Title: Arabidopsis thaliana Calreticulin-3 (CRT3) [O04153]

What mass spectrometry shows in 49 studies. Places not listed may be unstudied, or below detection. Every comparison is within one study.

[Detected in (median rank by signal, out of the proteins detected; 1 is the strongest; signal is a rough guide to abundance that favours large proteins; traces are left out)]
leaf epidermis [rank 710 of 3700 (1 study)]
leaf epidermis (Arabidopsis thaliana with Fusarium graminearum) [rank 830 of 3600 (1 study)]
leaf [rank 980 of 2800 (9 studies, middle half 940 to 1300)]
root [rank 1700 of 6600 (5 studies, 1300 to 2100)]
seed [rank 2200 of 7800 (1 study)]
shoot [rank 1900 of 4400 (5 studies, 1000 to 2900)]
whole plant [rank 2300 of 4600 (5 studies, 1600 to 2800)]
dry seed [rank 1900 of 2800 (1 study)]
seedling [rank 2500 of 4800 (12 studies, middle half 1800 to 2600)]
cell suspension culture [rank 2700 of 4800 (1 study)]
cultured cells [rank 2400 of 3500 (3 studies, 1300 to 2500)]
rosette [rank 3200 of 4600 (2 studies, 2600 to 3800)]

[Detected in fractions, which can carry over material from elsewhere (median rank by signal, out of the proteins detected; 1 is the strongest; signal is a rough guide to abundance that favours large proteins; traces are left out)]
chloroplasts [rank 570 of 3700 (1 study)]
leaf, membranes [rank 750 of 2600 (1 study)]

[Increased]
dry seeds of Arabidopsis thaliana; YFP-AFP2 overexpression vs dwa1 dwa2 double mutant, both in dwa1 dwa2 background: 2× (n=3)
rosette leaves of Arabidopsis thaliana Col-0 plants; combined high light and chilling stress (72 h) vs control conditions, in Col-0: 4.4× (n=3)
leaves of mature rosette of Arabidopsis thaliana; ciaf1-1 mutant vs wild type Col-0: 1.4× (n=2)
rosette leaves of hydroponically grown Arabidopsis thaliana Col-0 plants; iron deficiency vs control: 1.5× (n=4)
leaves of Arabidopsis thaliana; amiNAA10 knockdown vs wild type: 2.4× (n=3)
leaves of 28-day-old Arabidopsis thaliana plants; pNHP1 line vs wild type: 6.9× (n=3)
leaves of 28-day-old Arabidopsis thaliana plants; pNHP2 line vs wild type: 6.8× (n=3)
rosette leaves of 7-week-old Arabidopsis thaliana Col-0 plants grown in short days; gnat7 knockout vs wild type: 2.7× (n=4)
seedlings of Arabidopsis thaliana Col-0; 150 mM NaCl for 2 days vs untreated, in Col-0: 2.7× (n=3)
12-day-old Arabidopsis thaliana seedlings; snap33-1 mutant vs wild type: 3.7× (n=3)
Arabidopsis thaliana plants; nitrogen starvation vs control with nitrogen, in atg5 knockout: 1.6× (n=4)
Arabidopsis thaliana plants; nitrogen starvation vs control with nitrogen, in atg7 knockout: 1.9× (n=4)
Arabidopsis thaliana plants; nitrogen starvation vs control with nitrogen, in atg8 nine-gene mutant: 1.8× (n=4)

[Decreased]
leaves of hydroponically grown Arabidopsis thaliana plants carrying dexamethasone-inducible Agrobacterium ipt (DEX:IPT); cold (5 °C, 7 days) at low light vs 20 °C at standard light, both with dexamethasone: 1.9×
leaves of hydroponically grown Arabidopsis thaliana plants carrying dexamethasone-inducible Agrobacterium ipt (DEX:IPT); cold (5 °C, 7 days) in the dark vs 20 °C at standard light, both with dexamethasone: 3.7×

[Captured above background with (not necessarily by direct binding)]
streptavidin pull-downs from biotin-treated 7-day-old Arabidopsis thaliana seedlings; GBPL3-TurboID-3HA pull-down vs wild-type control pull-down: quantified only in GBPL3 bait (n=2)
AtGRP7 RNA-bait pull-downs from nuclear protein extract of Arabidopsis thaliana seedlings vs empty-bead pull-downs from nuclear protein extract of Arabidopsis thaliana seedlings; AtGRP7 RNA bait pull-down vs empty beads: 2.7× (n=4)